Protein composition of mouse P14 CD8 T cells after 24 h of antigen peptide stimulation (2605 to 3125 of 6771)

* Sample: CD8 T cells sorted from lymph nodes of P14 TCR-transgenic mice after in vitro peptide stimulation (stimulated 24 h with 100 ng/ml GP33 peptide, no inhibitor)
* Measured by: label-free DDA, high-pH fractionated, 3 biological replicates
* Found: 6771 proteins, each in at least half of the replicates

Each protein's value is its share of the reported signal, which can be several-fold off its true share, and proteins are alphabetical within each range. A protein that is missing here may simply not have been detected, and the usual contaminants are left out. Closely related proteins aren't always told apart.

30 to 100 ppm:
Adpgk (ADP-dependent glucokinase); Aebp2 (Zinc finger protein AEBP2); Ahcyl1 (S-adenosylhomocysteine hydrolase-like protein 1); Atf7ip (Activating transcription factor 7-interacting protein 1); Atl2 (Atlastin-2); Bud23 (18S rRNA (guanine-N(7))-methyltransferase); Ddx41 (Probable ATP-dependent RNA helicase DDX41); Dera (Deoxyribose-phosphate aldolase); Dnaaf10 (Dynein axonemal assembly factor 10); Dnajc21 (DnaJ homolog subfamily C member 21); E2f4 (Transcription factor E2F4); Erbin (Erbin); Exoc5 (Exocyst complex component 5); Faah (Fatty-acid amide hydrolase 1); Fanci (Fanconi anemia group I protein homolog); Fignl1 (Fidgetin-like protein 1); Glrx5 (Glutaredoxin-related protein 5, mitochondrial); Gnpda1 (Glucosamine-6-phosphate deaminase 1); Hexim1 (Protein HEXIM1); Hip1r (Huntingtin-interacting protein 1-related protein); Hsdl1 (Inactive hydroxysteroid dehydrogenase-like protein 1); Ints14 (Integrator complex subunit 14); Map4k4 (Mitogen-activated protein kinase kinase kinase kinase 4).
Med23 (Mediator of RNA polymerase II transcription subunit 23); Mrpl24 (Large ribosomal subunit protein uL24m); Mrps23 (Small ribosomal subunit protein mS23); Mrps25 (Small ribosomal subunit protein mS25); Mrps5 (Small ribosomal subunit protein uS5m); Mrps7 (Small ribosomal subunit protein uS7m); Myef2 (Myelin expression factor 2); Myo18a (Unconventional myosin-XVIIIa); N4bp2 (NEDD4-binding protein 2-like 2); Naxd (ATP-dependent (S)-NAD(P)H-hydrate dehydratase); Ncdn (Neurochondrin); Nceh1 (Neutral cholesterol ester hydrolase 1); Ndc80 (Kinetochore protein NDC80 homolog); Ndrg2 (Protein NDRG2); Ndufb10 (NADH dehydrogenase [ubiquinone] 1 beta subcomplex subunit 10); Nek9 (Serine/threonine-protein kinase Nek9); Nfkbid (NF-kappa-B inhibitor delta); Nom1 (Nucleolar MIF4G domain-containing protein 1); Nr4a3 (Nuclear receptor subfamily 4 group A member 3); Nsdhl (Sterol-4-alpha-carboxylate 3-dehydrogenase, decarboxylating); Nthl1 (Endonuclease III-like protein 1); Parp2 (Poly [ADP-ribose] polymerase 2); Pccb (Propionyl-CoA carboxylase beta chain, mitochondrial).
Pex14 (Peroxisomal membrane protein PEX14); Poldip2 (Polymerase delta-interacting protein 2); Pole2 (DNA polymerase epsilon subunit 2); Ppig (Peptidyl-prolyl cis-trans isomerase G); Ppip5k2 (Inositol hexakisphosphate and diphosphoinositol-pentakisphosphate kinase 2); Ptpn23 (Tyrosine-protein phosphatase non-receptor type 23); Rad23a (UV excision repair protein RAD23 homolog A); Rala (Ras-related protein Ral-A); Rhof (Rho-related GTP-binding protein RhoF); Rpusd2 (Pseudouridylate synthase RPUSD2); Rsrc1 (Serine/Arginine-related protein 53); Sf3b6 (Splicing factor 3B subunit 6); Slc16a3 (Monocarboxylate transporter 4); Slc25a1 (Tricarboxylate transport protein, mitochondrial); Slc44a2 (Choline transporter-like protein 2); Srfbp1 (Serum response factor-binding protein 1); Swap70 (Switch-associated protein 70); Synj1 (Synaptojanin-1); Tanc1 (Protein TANC1); Tdp1 (Tyrosyl-DNA phosphodiesterase 1); Thoc7 (THO complex subunit 7 homolog); Tma16 (Translation machinery-associated protein 16); Tnfaip8 (Tumor necrosis factor alpha-induced protein 8).
Tnpo2 (Transportin-2); Trmt112 (Multifunctional methyltransferase subunit TRM112-like protein); Ttf2 (Transcription termination factor 2); Ubr7 (Putative E3 ubiquitin-protein ligase UBR7); Ubxn6 (UBX domain-containing protein 6); Unc13d (Protein unc-13 homolog D); Upf2 (Regulator of nonsense transcripts 2); Usp25 (Ubiquitin carboxyl-terminal hydrolase 25); Vps16 (Vacuolar protein sorting-associated protein 16 homolog); Yrdc (Threonylcarbamoyl-AMP synthase).

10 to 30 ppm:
Aaas (Aladin); Aar2 (Protein AAR2 homolog); Abraxas2 (BRISC complex subunit Abraxas 2); Acp6 (Lysophosphatidic acid phosphatase type 6); Acss2 (Acetyl-coenzyme A synthetase, cytoplasmic); Acyp1 (Acylphosphatase-1); Aen (Apoptosis-enhancing nuclease); Akap11 (A kinase anchor protein 11); Akr1c13 (Aldo-keto reductase family 1 member C13); Akr7a2 (Aflatoxin B1 aldehyde reductase member 2); Akt2 (RAC-beta serine/threonine-protein kinase).
Alas1 (5-aminolevulinate synthase, non-specific, mitochondrial); Aldh1b1 (Aldehyde dehydrogenase X, mitochondrial); Aldh3a2 (Aldehyde dehydrogenase family 3 member A2); Anapc4 (Anaphase-promoting complex subunit 4); Anapc7 (Anaphase-promoting complex subunit 7); Ankrd28 (Serine/threonine-protein phosphatase 6 regulatory ankyrin repeat subunit A); Ap3m1 (AP-3 complex subunit mu-1); Arhgap15 (Rho GTPase-activating protein 15); Arhgap30 (Rho GTPase-activating protein 30); Arid2 (AT-rich interactive domain-containing protein 2); Arid4a (AT-rich interactive domain-containing protein 4A).
Arid4b (AT-rich interactive domain-containing protein 4B); Arl1 (ADP-ribosylation factor-like protein 1); Arl2 (ADP-ribosylation factor-like protein 2); Armt1 (Damage-control phosphatase ARMT1); Ascc2 (Activating signal cointegrator 1 complex subunit 2); Asf1a (Histone chaperone ASF1A); Asns (Asparagine synthetase [glutamine-hydrolyzing]); Asrgl1 (Isoaspartyl peptidase/L-asparaginase); Atad5 (ATPase family AAA domain-containing protein 5); Ate1 (Arginyl-tRNA--protein transferase 1); Atg4b (Cysteine protease ATG4B).
Atg7 (Ubiquitin-like modifier-activating enzyme ATG7); Atp6v0c (V-type proton ATPase 16 kDa proteolipid subunit c); Atpaf2 (ATP synthase mitochondrial F1 complex assembly factor 2); Atr (Serine/threonine-protein kinase ATR); Aup1 (Lipid droplet-regulating VLDL assembly factor AUP1); Aven (Cell death regulator Aven); Bag1 (BAG family molecular chaperone regulator 1); Bcas2 (Pre-mRNA-splicing factor SPF27); Bcl11b (B-cell lymphoma/leukemia 11B); Bid (BH3-interacting domain death agonist); Bnip1 (Vesicle transport protein SEC20).
Brca1 (Breast cancer type 1 susceptibility protein homolog); Brd3 (Bromodomain-containing protein 3); Bub1 (Mitotic checkpoint serine/threonine-protein kinase BUB1); Capns1 (Calpain small subunit 1); Ccdc137 (Coiled-coil domain-containing protein 137); Ccdc22 (Coiled-coil domain-containing protein 22); Ccnb1 (G2/mitotic-specific cyclin-B1); Ccnh (Cyclin-H); Ccnk (Cyclin-K); Ccz1 (Vacuolar fusion protein CCZ1 homolog); Cd200 (OX-2 membrane glycoprotein).
Cd226 (CD226 antigen); Cd2bp2 (CD2 antigen cytoplasmic tail-binding protein 2); Cdc34 (Ubiquitin-conjugating enzyme E2 R1); Cdca2 (Cell division cycle-associated protein 2); Cdk12 (Cyclin-dependent kinase 12); Cdk13 (Cyclin-dependent kinase 13); Cdk17 (Cyclin-dependent kinase 17); Cdk5rap2 (CDK5 regulatory subunit-associated protein 2); Cdk5rap3 (CDK5 regulatory subunit-associated protein 3); Cenpf (Centromere protein F); Cep192 (Centrosomal protein 192).
Cep350 (Centrosome-associated protein 350); Cep55 (Centrosomal protein of 55 kDa); Cers2 (Ceramide synthase 2); Cert1 (Ceramide transfer protein); Cetn3 (Centrin-3); Chd3 (Chromodomain helicase DNA binding protein 3); Cirbp (Cold-inducible RNA-binding protein); Clk3 (Dual specificity protein kinase CLK3); Clspn (Claspin); Cnot10 (CCR4-NOT transcription complex subunit 10); Cnot11 (CCR4-NOT transcription complex subunit 11).
Coa7 (Cytochrome c oxidase assembly factor 7); Coasy (Bifunctional coenzyme A synthase); Cog5 (Conserved oligomeric Golgi complex subunit 5); Cog7 (Conserved oligomeric Golgi complex subunit 7); Coil (Coilin); Cr1l (Complement component receptor 1-like protein); Crebbp (Histone lysine acetyltransferase CREBBP); Creld2 (Protein disulfide isomerase Creld2); Csnk1a1 (Casein kinase I isoform alpha); Csnk1d (Casein kinase I isoform delta); Cstb (Cystatin-B).
Cth (Cystathionine gamma-lyase); Ctsa (Lysosomal protective protein); Ctu2 (Cytoplasmic tRNA 2-thiolation protein 2); Custos (Protein CUSTOS); Cybc1 (Cytochrome b-245 chaperone 1); Dbr1 (Lariat debranching enzyme); Ddx28 (Probable ATP-dependent RNA helicase DDX28); Ddx50 (ATP-dependent RNA helicase DDX50); Dennd2d (DENN domain-containing protein 2D); Dennd4b (DENN domain-containing protein 4B); Dennd4c (DENN domain-containing protein 4C).
Denr (Density-regulated protein); Dffa (DNA fragmentation factor subunit alpha); Dgka (Diacylglycerol kinase alpha); Dhps (Deoxyhypusine synthase); Dip2b (Disco-interacting protein 2 homolog B); Dlg1 (Disks large homolog 1); Dmap1 (DNA methyltransferase 1-associated protein 1); Dnajc1 (DnaJ homolog subfamily C member 1); Dpm1 (Dolichol-phosphate mannosyltransferase subunit 1); Dtymk (Thymidylate kinase); Dync1li2 (Cytoplasmic dynein 1 light intermediate chain 2).
Dynlrb1 (Dynein light chain roadblock-type 1); Dynlt1 (Dynein light chain Tctex-type 1); E2f8 (Transcription factor E2F8); Ebp (3-beta-hydroxysteroid-Delta(8),Delta(7)-isomerase); Ecsit (Evolutionarily conserved signaling intermediate in Toll pathway, mitochondrial); Ehmt2 (Histone-lysine N-methyltransferase EHMT2); Eif1ax (Eukaryotic translation initiation factor 1A, X-chromosomal); Eif2ak2 (Interferon-induced, double-stranded RNA-activated protein kinase); Eif4e2 (Eukaryotic translation initiation factor 4E type 2); Elf1 (ETS-related transcription factor Elf-1); Elof1 (Transcription elongation factor 1 homolog).
Elp4 (Elongator complex protein 4); Eml2 (Echinoderm microtubule-associated protein-like 2); Endog (Endonuclease G, mitochondrial); Ercc2 (General transcription and DNA repair factor IIH helicase subunit XPD); Erlin2 (Erlin-2); Ermp1 (Endoplasmic reticulum metallopeptidase 1); Eya3 (Protein phosphatase EYA3); Faim (Fas apoptotic inhibitory molecule 1); Fcf1 (rRNA-processing protein FCF1 homolog); Fcho1 (F-BAR domain only protein 1); Fhl3 (Four and a half LIM domains protein 3).
Fhod1 (FH1/FH2 domain-containing protein 1); Fli1 (Friend leukemia integration 1 transcription factor); Fnta (Protein farnesyltransferase/geranylgeranyltransferase type-1 subunit alpha); Fundc2 (FUN14 domain-containing protein 2); Gclc (Glutamate--cysteine ligase catalytic subunit); Get4 (Golgi to ER traffic protein 4 homolog); Gga1 (ADP-ribosylation factor-binding protein GGA1); Gga2 (ADP-ribosylation factor-binding protein GGA2); Git1 (ARF GTPase-activating protein GIT1); Gltp (Glycolipid transfer protein); Gmnn (Geminin).
Gmppa (Mannose-1-phosphate guanylyltransferase regulatory subunit alpha); Gmpr2 (GMP reductase 2); Gne (Bifunctional UDP-N-acetylglucosamine 2-epimerase/N-acetylmannosamine kinase); Gnl1 (Guanine nucleotide-binding protein-like 1); Golga2 (Golgin subfamily A member 2); Golph3 (Golgi phosphoprotein 3); Gpatch4 (G patch domain-containing protein 4); Gpkow (G-patch domain and KOW motifs-containing protein); Grap (GRB2-related adapter protein); Gsdmd (Gasdermin-D); Gsk3a (Glycogen synthase kinase-3 alpha).
Gsk3b (Glycogen synthase kinase-3 beta); Gtf2h2 (General transcription factor IIH subunit 2); Gtf3c1 (General transcription factor 3C polypeptide 1); Gtf3c3 (General transcription factor IIIC, polypeptide 3); Gtf3c5 (General transcription factor 3C polypeptide 5); H2-Aa (H-2 class II histocompatibility antigen, A-B alpha chain); Hacd3 (Very-long-chain (3R)-3-hydroxyacyl-CoA dehydratase 3); Haus5 (HAUS augmin-like complex subunit 5); Hbs1l (HBS1-like protein); Hdac3 (Histone deacetylase 3); Hgs (Hepatocyte growth factor-regulated tyrosine kinase substrate).
Higd1a (HIG1 domain family member 1A, mitochondrial); Hmgcl (Hydroxymethylglutaryl-CoA lyase, mitochondrial); Hnrnph3 (Heterogeneous nuclear ribonucleoprotein H3); Hsd11b1 (11-beta-hydroxysteroid dehydrogenase 1); Hypk (Huntingtin-interacting protein K); Ilvbl (2-hydroxyacyl-CoA lyase 2); Ints10 (Integrator complex subunit 10); Ints8 (Integrator complex subunit 8); Ipo8 (Importin-8); Irf2bp2 (Interferon regulatory factor 2-binding protein 2); Isg15 (Ubiquitin-like protein ISG15).
Isoc2a (Isochorismatase domain-containing protein 2A); Kat7 (Histone acetyltransferase KAT7); Kat8 (Histone acetyltransferase KAT8); Kdm4a (Lysine-specific demethylase 4A); Kif23 (Kinesin-like protein KIF23); Kif2c (Kinesin-like protein KIF2C); Klf13 (Krueppel-like factor 13); Kmt2d (Histone-lysine N-methyltransferase 2D); Knop1 (Lysine-rich nucleolar protein 1); Lamtor3 (Ragulator complex protein LAMTOR3); Lemd3 (Inner nuclear membrane protein Man1).
Lmna (Prelamin-A/C); Lonp2 (Lon protease homolog 2, peroxisomal); Lrch1 (Leucine-rich repeat and calponin homology domain-containing protein 1); Lsm12 (Protein LSM12); Madd (MAP kinase-activating death domain protein); Man2a1 (Alpha-mannosidase 2); Map2k2 (Dual specificity mitogen-activated protein kinase kinase 2); Map7d1 (MAP7 domain-containing protein 1); Mapkapk2 (MAP kinase-activated protein kinase 2); Mbd1 (Methyl-CpG-binding domain protein 1); Med12 (Mediator of RNA polymerase II transcription subunit 12).
Mepce (7SK snRNA methylphosphate capping enzyme); Mettl2 (tRNA N(3)-cytidine methyltransferase METTL2); Mff (Mitochondrial fission factor); Mga (MAX gene-associated protein); Mios (GATOR2 complex protein MIOS); Mipep (Mitochondrial intermediate peptidase); Mix23 (Protein MIX23); Mlh1 (DNA mismatch repair protein Mlh1); Mllt1 (Btk-PH-domain binding protein); Mms19 (MMS19 nucleotide excision repair protein homolog); Mphosph6 (M-phase phosphoprotein 6).
Mphosph8 (M-phase phosphoprotein 8); Mpst (3-mercaptopyruvate sulfurtransferase); Mrpl11 (Large ribosomal subunit protein uL11m); Mrpl19 (Large ribosomal subunit protein bL19m); Mrpl41 (Large ribosomal subunit protein mL41); Mrps15 (Small ribosomal subunit protein uS15m); Mrps16 (Small ribosomal subunit protein bS16m); Mrps2 (Small ribosomal subunit protein uS2m); Mrps26 (Small ribosomal subunit protein mS26); Mrps28 (Small ribosomal subunit protein bS1m); Mrps6 (Small ribosomal subunit protein bS6m).
Mrrf (Ribosome-recycling factor, mitochondrial); Msto1 (Protein misato homolog 1); Mvd (Diphosphomevalonate decarboxylase); Myo5a (Unconventional myosin-Va); Naa35 (N-alpha-acetyltransferase 35, NatC auxiliary subunit); Nadk (NAD kinase); Naf1 (H/ACA ribonucleoprotein complex non-core subunit NAF1); Napg (Gamma-soluble NSF attachment protein); Ncoa3 (Nuclear receptor coactivator 3); Ncor2 (Nuclear receptor corepressor 2); Ndrg3 (Protein NDRG3).
Ndufa13 (NADH dehydrogenase [ubiquinone] 1 alpha subcomplex subunit 13); Ndufs5 (NADH dehydrogenase [ubiquinone] iron-sulfur protein 5); Ndufs8 (NADH dehydrogenase [ubiquinone] iron-sulfur protein 8, mitochondrial); Nek7 (Serine/threonine-protein kinase Nek7); Nelfe (Negative elongation factor E); Nfya (Nuclear transcription factor Y subunit alpha); Ngly1 (Peptide-N(4)-(N-acetyl-beta-glucosaminyl)asparagine amidase); Nif3l1 (NIF3-like protein 1); Nipsnap2 (Protein NipSnap homolog 2); Nol12 (Nucleolar protein 12); Npat (Protein NPAT).
Npc2 (NPC intracellular cholesterol transporter 2); Nsd1 (Histone-lysine N-methyltransferase, H3 lysine-36 specific); Nsmce4a (Non-structural maintenance of chromosomes element 4); Nusap1 (Nucleolar and spindle-associated protein 1); Obi1 (ORC ubiquitin ligase 1); Orc5 (Origin recognition complex subunit 5); Ostc (Oligosaccharyltransferase complex subunit OSTC); Otud6b (Deubiquitinase OTUD6B); Oxa1l (Mitochondrial inner membrane protein OXA1L); Pacs1 (Phosphofurin acidic cluster sorting protein 1); Pafah1b2 (Platelet-activating factor acetylhydrolase IB subunit alpha2).
Parg (Poly(ADP-ribose) glycohydrolase); Pask (PAS domain-containing serine/threonine-protein kinase); Pbk (Lymphokine-activated killer T-cell-originated protein kinase); Pcf11 (Pre-mRNA cleavage complex 2 protein Pcf11); Pcid2 (PCI domain-containing protein 2); Pcyox1 (Prenylcysteine oxidase 1); Pdcd5 (Programmed cell death protein 5); Pdxdc1 (Pyridoxal-dependent decarboxylase domain-containing protein 1); Peak1 (Inactive tyrosine-protein kinase PEAK1); Phax (Phosphorylated adapter RNA export protein); Phf14 (PHD finger protein 14).
Phf2 (Lysine-specific demethylase PHF2); Phip (PH-interacting protein); Pik3c3 (Phosphatidylinositol 3-kinase catalytic subunit type 3); Pinx1 (PIN2/TERF1-interacting telomerase inhibitor 1); Plcl2 (Inactive phospholipase C-like protein 2); Plk1 (Serine/threonine-protein kinase PLK1); Plp2 (Proteolipid protein 2); Plscr1 (Phospholipid scramblase 1); Pofut1 (GDP-fucose protein O-fucosyltransferase 1); Polr3b (DNA-directed RNA polymerase III subunit RPC2); Polr3c (DNA-directed RNA polymerase III subunit RPC3).
Ppil1 (Peptidyl-prolyl cis-trans isomerase-like 1); Ppp1r18 (Phostensin); Ppp2r5e (Serine/threonine-protein phosphatase 2A 56 kDa regulatory subunit epsilon isoform); Ppp4r3b (Serine/threonine-protein phosphatase 4 regulatory subunit 3B); Prcc (Papillary Renal Cell carcinoma (Translocation-associated)); Prkag1 (5'-AMP-activated protein kinase subunit gamma-1); Prkch (Protein kinase C eta type); Prkdc (DNA-dependent protein kinase catalytic subunit); Prodh (Proline dehydrogenase 1, mitochondrial); Prorsd1 (Prolyl-tRNA synthetase associated domain-containing protein 1); Prpf18 (Pre-mRNA-splicing factor 18).
Psd4 (PH and SEC7 domain-containing protein 4); Psmd10 (26S proteasome non-ATPase regulatory subunit 10); Psme3ip1 (PSME3-interacting protein); Psmg2 (Proteasome assembly chaperone 2); Pstpip1 (Proline-serine-threonine phosphatase-interacting protein 1); Ptpn7 (Tyrosine-protein phosphatase non-receptor type 7); Pxn (Paxillin); Qki (KH domain-containing RNA-binding protein QKI); Rabgap1 (Rab GTPase-activating protein 1); Rad18 (E3 ubiquitin-protein ligase RAD18); Rapgef6 (Rap guanine nucleotide exchange factor (GEF) 6).
Rars2 (Probable arginine--tRNA ligase, mitochondrial); Rasa2 (Ras GTPase-activating protein 2); Rasgrp2 (RAS guanyl-releasing protein 2); Rbl1 (Retinoblastoma-like protein 1); Rbm4 (RNA-binding protein 4); Rbm5 (RNA-binding protein 5); Rbm7 (RNA-binding protein 7); Rbx1 (E3 ubiquitin-protein ligase RBX1); Rcn2 (Reticulocalbin-2); Reep5 (Receptor expression-enhancing protein 5); Rela (Transcription factor p65).
Rftn1 (Raftlin); Rfx1 (MHC class II regulatory factor RFX1); Rgs3 (Regulator of G-protein signaling 3); Rhot1 (Mitochondrial Rho GTPase 1); Ric8a (Chaperone Ric-8A); Rilpl2 (RILP-like protein 2); Riok2 (Serine/threonine-protein kinase RIO2); Rmdn3 (Regulator of microtubule dynamics protein 3); Rnf114 (E3 ubiquitin-protein ligase RNF114); Rnf31 (E3 ubiquitin-protein ligase RNF31); Romo1 (Reactive oxygen species modulator 1).
Rpe (Ribulose-phosphate 3-epimerase); Rragc (Ras-related GTP-binding protein C); Rsbn1 (Lysine-specific demethylase 9); RtcA (RNA 3'-terminal phosphate cyclase); S100a11 (Protein S100-A11); Saal1 (Protein SAAL1); Samsn1 (SAM domain-containing protein SAMSN-1); Sars2 (Serine--tRNA ligase, mitochondrial); Scaf8 (SR-related and CTD-associated factor 8); Sco2 (Protein SCO2 homolog, mitochondrial); Scyl1 (N-terminal kinase-like protein).
Sdf4 (45 kDa calcium-binding protein); Sec16a (Protein transport protein Sec16A); Sec23a (Protein transport protein Sec23A); Sec61b (Protein transport protein Sec61 subunit beta); Selenof (Selenoprotein F); Setd1a (Histone-lysine N-methyltransferase SETD1A); Setdb1 (Histone-lysine N-methyltransferase SETDB1); Setx (Probable helicase senataxin); Shq1 (Protein SHQ1 homolog); Sirt1 (NAD-dependent protein deacetylase sirtuin-1); Sirt7 (NAD-dependent protein deacetylase sirtuin-7).
Slamf7 (SLAM family member 7); Slc12a7 (Solute carrier family 12 member 7); Slc38a2 (Sodium-coupled neutral amino acid symporter 2); Slc4a7 (Sodium bicarbonate cotransporter 3); Slc7a5 (Large neutral amino acids transporter small subunit 1); Slmap (Sarcolemmal membrane-associated protein); Smad2 (Mothers against decapentaplegic homolog 2); Smc6 (Structural maintenance of chromosomes protein 6); Smg8 (Nonsense-mediated mRNA decay factor SMG8); Smn1 (Survival motor neuron protein); Snf8 (Vacuolar-sorting protein SNF8).
Snx12 (Sorting nexin-12); Snx27 (Sorting nexin-27); Soat1 (Sterol O-acyltransferase 1); Spcs1 (Signal peptidase complex subunit 1); Spdl1 (Protein Spindly); Spout1 (28S rRNA (uridine-N(3))-methyltransferase); Sptlc1 (Serine palmitoyltransferase 1); Sptlc2 (Serine palmitoyltransferase 2); Srek1 (Splicing regulatory glutamine/lysine-rich protein 1); Srp19 (Signal recognition particle 19 kDa protein); Ssr3 (Translocon-associated protein subunit gamma).
Stag1 (Cohesin subunit SA-1); Stx12 (Syntaxin-12); Stx4 (Syntaxin-4); Sumf1 (Formylglycine-generating enzyme); Suox (Sulfite oxidase, mitochondrial); Suv39h1 (Histone-lysine N-methyltransferase SUV39H1); Syne3 (Nesprin-3); Synrg (Synergin gamma); Taf1 (Transcription initiation factor TFIID subunit 1); Taf6 (Transcription initiation factor TFIID subunit 6); Tamm41 (Phosphatidate cytidylyltransferase, mitochondrial).
Taok3 (Serine/threonine-protein kinase TAO3); Tars2 (Threonine--tRNA ligase, mitochondrial); Tbc1d1 (TBC1 domain family member 1); Tbc1d5 (TBC1 domain family member 5); Tbca (Tubulin-specific chaperone A); Tbl1xr1 (F-box-like/WD repeat-containing protein TBL1XR1); Tcf20 (Transcription factor 20); Tcf7 (Transcription factor 7); Tex30 (Testis-expressed protein 30); Timm17b (Mitochondrial import inner membrane translocase subunit Tim17-B); Tle3 (Transducin-like enhancer protein 3).
Tmem222 (Transmembrane protein 222); Tomm20 (Mitochondrial import receptor subunit TOM20 homolog); Tomm22 (Mitochondrial import receptor subunit TOM22 homolog); Tor1b (Torsin-1B); Tra2a (Transformer-2 protein homolog alpha); Tradd (Tumor necrosis factor receptor type 1-associated DEATH domain protein); Trim32 (E3 ubiquitin-protein ligase TRIM32); Trip13 (Pachytene checkpoint protein 2 homolog); Trmt11 (tRNA (guanine(10)-N(2))-methyltransferase TRMT11); Trmu (Mitochondrial tRNA-specific 2-thiouridylase 1); Tsg101 (Tumor susceptibility gene 101 protein).
Ttc39b (Tetratricopeptide repeat protein 39B); Tubb6 (Tubulin beta-6 chain); Txlng (Gamma-taxilin); Txndc12 (Thioredoxin domain-containing protein 12); Txnrd3 (Thioredoxin reductase 3); Tyw1 (S-adenosyl-L-methionine-dependent tRNA 4-demethylwyosine synthase TYW1); Uap1 (UDP-N-acetylhexosamine pyrophosphorylase); Ube2e1 (Ubiquitin-conjugating enzyme E2 E1); Ube2q1 (Ubiquitin-conjugating enzyme E2 Q1); Ubfd1 (Ubiquitin domain-containing protein UBFD1); Ufl1 (E3 UFM1-protein ligase 1).
Ugdh (UDP-glucose 6-dehydrogenase); Ung (Uracil-DNA glycosylase); Upf3b (UPF3 regulator of nonsense transcripts homolog B (yeast)); Usp3 (Ubiquitin carboxyl-terminal hydrolase 3); Usp34 (Ubiquitin carboxyl-terminal hydrolase 34); Usp48 (Ubiquitin carboxyl-terminal hydrolase 48); Usp8 (Ubiquitin carboxyl-terminal hydrolase 8); Utf1 (Undifferentiated embryonic cell transcription factor 1); Utp23 (rRNA-processing protein UTP23 homolog); Vipas39 (Spermatogenesis-defective protein 39 homolog); Vps13c (Intermembrane lipid transfer protein VPS13C).
Vps25 (Vacuolar protein-sorting-associated protein 25); Vps33b (Vacuolar protein sorting-associated protein 33B); Vps35l (VPS35 endosomal protein-sorting factor-like); Vps39 (Vam6/Vps39-like protein); Vti1b (Vesicle transport through interaction with t-SNAREs homolog 1B); Vwa8 (von Willebrand factor A domain-containing protein 8); Washc5 (WASH complex subunit 5); Wdr26 (WD repeat-containing protein 26); Wdr4 (tRNA (guanine-N(7)-)-methyltransferase non-catalytic subunit WDR4); Wdr44 (WD repeat-containing protein 44); Wdr48 (WD repeat-containing protein 48).
Wdr70 (WD repeat-containing protein 70); Wdr76 (WD repeat-containing protein 76); Wipf1 (WAS/WASL-interacting protein family member 1); Ythdc1 (YTH domain-containing protein 1); Zbtb8os (Protein archease); Zc3h13 (Zinc finger CCCH domain-containing protein 13); Zc3h7b (Zinc finger CCCH type containing 7B); Zgpat (Zinc finger CCCH-type with G patch domain-containing protein); Zmym2 (Zinc finger MYM-type protein 2); Znf281 (Zinc finger protein 281); Znfx1 (NFX1-type zinc finger-containing protein 1).
Znrd2 (Protein ZNRD2); Zwint (Outer kinetochore KNL1 complex subunit ZWINT).